## SSHG_04587 Uncharacterized protein in Streptomyces albus [D6B7Y8]

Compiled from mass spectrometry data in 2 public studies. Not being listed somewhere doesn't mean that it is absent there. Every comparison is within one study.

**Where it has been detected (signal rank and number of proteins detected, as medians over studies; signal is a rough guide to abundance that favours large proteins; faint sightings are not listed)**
- cultured cells | #1200 of 2200 (1 study)

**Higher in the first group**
- 1 copy of CYP119 vs control strain without CYP119 [Streptomyces albus cultures grown in test tubes for 1 day]: 2.7-fold (n=6)
- 3 copies of CYP119 vs control strain without CYP119 [Streptomyces albus cultures grown in test tubes for 1 day]: 2.7-fold (n=6)